== GTP binding protein 3, mitochondrial (GTPBP3), Sus scrofa ==

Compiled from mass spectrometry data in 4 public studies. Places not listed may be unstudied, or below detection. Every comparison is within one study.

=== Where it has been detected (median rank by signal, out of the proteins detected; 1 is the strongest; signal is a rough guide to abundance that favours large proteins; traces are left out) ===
- heart left ventricle — rank 1500 of 3500 (1 study)
- anterior pituitary cells — rank 2900 of 6400 (1 study)
- pancreas — rank 4100 of 6500 (2 studies, 4000 to 4200)